== hmgs-1 – Hydroxymethylglutaryl-CoA synthase, Caenorhabditis elegans ==

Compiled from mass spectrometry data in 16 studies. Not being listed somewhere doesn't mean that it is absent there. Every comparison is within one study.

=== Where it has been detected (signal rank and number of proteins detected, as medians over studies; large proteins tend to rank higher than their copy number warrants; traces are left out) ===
• larva | no. 1500 of 3300 (1 study)
• L4 larva | no. 2200 of 6000 (1 study)
• whole animal | no. 2500 of 5000 (3 studies, 2000 to 2900)
• young adult | no. 2600 of 5200 (2 studies, 2000 to 3200)
• whole body | no. 2600 of 5200 (5 studies, 2100 to 3900)
• whole organism | no. 2600 of 4800 (4 studies, 2400 to 2800)

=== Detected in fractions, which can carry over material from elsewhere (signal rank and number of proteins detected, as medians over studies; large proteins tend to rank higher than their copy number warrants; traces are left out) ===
• L4 larva, mitochondria | no. 1200 of 5900 (1 study)

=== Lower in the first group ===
• added Sip1 vs no added chaperone, in soluble fraction of lysate from non-synchronized hsp-17 deletion Caenorhabditis elegans heated at 37 °C: 2.4× (n=4)